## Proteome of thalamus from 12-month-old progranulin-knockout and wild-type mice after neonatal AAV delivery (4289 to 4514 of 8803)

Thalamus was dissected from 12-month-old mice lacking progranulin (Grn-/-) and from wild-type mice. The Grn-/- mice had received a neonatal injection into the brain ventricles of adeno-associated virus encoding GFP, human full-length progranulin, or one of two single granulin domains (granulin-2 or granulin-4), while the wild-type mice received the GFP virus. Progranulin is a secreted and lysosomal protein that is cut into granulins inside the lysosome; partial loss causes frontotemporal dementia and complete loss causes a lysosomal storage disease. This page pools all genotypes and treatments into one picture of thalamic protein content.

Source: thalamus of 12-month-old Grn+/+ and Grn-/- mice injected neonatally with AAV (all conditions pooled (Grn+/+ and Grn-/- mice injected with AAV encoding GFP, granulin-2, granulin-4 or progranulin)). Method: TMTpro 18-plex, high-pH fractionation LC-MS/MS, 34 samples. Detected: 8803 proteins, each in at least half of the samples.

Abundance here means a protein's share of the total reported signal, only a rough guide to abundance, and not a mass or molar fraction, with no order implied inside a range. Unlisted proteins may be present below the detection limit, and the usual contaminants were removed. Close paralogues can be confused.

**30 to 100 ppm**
• 2310061I04Rik
• Abcg1
• Abhd4
• Adpgk
• Akt2
• Alg11
• Amfr
• Anapc5
• Ankh
• Ankrd34b
• Ap1s2
• Arap1
• Arhgef17
• Aup1
• Bag2
• Bag4
• Banf1
• Bckdhb
• Bmerb1
• Bod1l
• Brap
• C2cd2
• Cavin2
• Cers2
• Cfap20
• Chchd4
• Clcc1
• Cldn10
• Clgn
• Cntnap5a
• Cog5
• Commd7
• Commd9
• Copz1
• Cox17
• Cox7a2l
• Ctbp2
• Cth
• Ctsl
• D17h6s53e
• Dapk1
• Des
• Dhcr7
• Dnajc27
• Dnal1
• Dner
• Doc2a
• Dock11
• Dpy19l1
• Dut
• Dym
• Eif1
• Eif2b1
• Elac1
• Elac2
• Elmod2
• Emc3
• Enpp2
• Entpd1
• Entpd3
• Eny2
• Fam184a
• Fam98a
• Flywch1
• Fyco1
• Gab2
• Gabrb1
• Gabrb3
• Gadd45gip1
• Gale
• Gamt
• Ganc
• Gm2a
• Gng5
• Gpaa1
• Gpr37l1
• Gpx3
• Grip1
• Grip2
• Gstm4
• Gyg
• H1f10
• Hhatl
• Hlcs
• Ifit3
• Ikbkb
• Inpp5b
• Ints3
• Itih2
• Itpr2
• Jph3
• Kcna3
• Kcnab3
• Kcnh7
• Kcnj3
• Khdrbs3
• Kif21b
• Lamtor3
• Lemd3
• Lipa
• Lman2l
• Lrfn1
• Lrrc8b
• Lynx1
• Lysmd2
• Lzts3
• Magt1
• Map4k5
• Mast4
• Matk
• Mcee
• Memo1
• Mib1
• Mix23
• Mkln1
• Mrpl21
• Mrpl23
• Mrpl28
• Mrpl3
• Mrpl58
• Mrps25
• Mrps26
• Mrps34
• Mrps35
• Mrps6
• Mtcl1
• Mterf2
• Mtmr3
• Mvb12b
• Myo1e
• Myorg
• N4bp1
• Naprt
• Ndufaf5
• Nkiras1
• Nme7
• Nrip3
• Nucb2
• Nup50
• Nup85
• Nxf1
• Opa3
• Pelo
• Phf14
• Phospho1
• Pip5k1a
• Pkia
• Plekha1
• Pmch
• Podxl
• Polr1c
• Polr2e
• Polr2h
• Ppig
• Ppip5k2
• Ppp2r2c
• Ppp4c
• Ppp4r3a
• Psmf1
• Ptn
• Q8VE95 (UPF0598 protein C8orf82 homolog)
• Q9D8L4 (Ig-like domain-containing protein)
• Q9D9H8 (Mitochondrial protein C2orf69 homolog)
• Rab8a
• Rabep2
• Rabif
• Rdh13
• Renbp
• Rfk
• Rilpl1
• Rmnd5a
• Rnf31
• Rpl35
• Rpl37a
• S100a16
• Samd14
• Sanbr
• Scaf8
• Sco1
• Sdcbp
• Serinc5
• Serpina1e
• Serpinc1
• Serpinh1
• Sfr1
• Slc13a5
• Slc16a7
• Slc24a3
• Slc6a7
• Slc7a2
• Smarca4
• Smarcd1
• Smpd1
• Smpd2
• Snrpe
• Spag1
• Sphk2
• Srp19
• Srprb
• Stau1
• Stim2
• Stum
• Stx17
• Sugct
• Synj2
• Sytl2
• Tbc1d4
• Tbl2
• Tenm3
• Timmdc1
• Tk2
• Tmem214
• Tmem263
• Top3b
• Tusc2
• Ube3b
• Ubl5
• Ulk3
• Uprt
• Uros
• Vwa1
• Wdr12
• Wnk3
• Ythdf2
• Zc3h4
• Zw10